== MTOR, Serine/threonine-protein kinase mTOR in Canis lupus ==

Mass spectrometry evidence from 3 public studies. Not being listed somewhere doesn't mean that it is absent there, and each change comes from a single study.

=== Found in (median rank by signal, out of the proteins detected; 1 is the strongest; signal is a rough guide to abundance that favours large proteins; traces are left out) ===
- endothelial colony-forming cells [rank 3000 of 7200 (1 study)]

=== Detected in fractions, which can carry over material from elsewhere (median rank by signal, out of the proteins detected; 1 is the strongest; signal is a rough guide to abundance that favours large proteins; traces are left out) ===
- cecum, mucus [rank 820 of 2700 (1 study)]

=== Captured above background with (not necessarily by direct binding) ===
- claudin 10b pull-down vs GFP alone, in anti-GFP pull-downs from MDCK-C7 cells expressing tagged human claudins or GFP: quantified only in Claudin 10b (n=4)